Blood metabolites of one-carbon and carnitine metabolism in blunt snout bream (Megalobrama amblycephala) fed a high-carbohydrate diet with or without betaine for 16 weeks

Blunt snout bream, a herbivorous freshwater carp, were fed for 16 weeks either a high-carbohydrate diet (about 37% digestible carbohydrate, mostly flour) or the same high-carbohydrate diet supplemented with 1% betaine. Blood from the caudal vein was analysed by targeted LC-MS/MS for metabolites of methyl-group metabolism. Betaine is a methyl donor: it remethylates homocysteine to methionine, leaving dimethylglycine, and so supports S-adenosylmethionine-dependent methylation reactions, including those needed to make carnitine.

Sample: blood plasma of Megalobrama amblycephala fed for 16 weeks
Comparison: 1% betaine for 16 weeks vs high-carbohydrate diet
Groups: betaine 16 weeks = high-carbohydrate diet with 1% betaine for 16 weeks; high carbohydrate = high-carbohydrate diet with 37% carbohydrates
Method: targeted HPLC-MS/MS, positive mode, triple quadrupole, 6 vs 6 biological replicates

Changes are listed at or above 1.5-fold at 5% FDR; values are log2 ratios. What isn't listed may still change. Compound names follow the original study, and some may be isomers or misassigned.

Of 11 compounds tested, 1 was higher and none lower in “betaine 16 weeks” than in “high carbohydrate”.

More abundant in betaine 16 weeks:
Carnitine: +0.6.

Carnitine, which shuttles fatty acids into mitochondria for oxidation, was higher in betaine-fed fish. Fish on a lower-carbohydrate control diet had carnitine levels close to those of the betaine-fed fish, so part of this difference may reflect the high-carbohydrate diet lowering carnitine rather than betaine raising it above normal.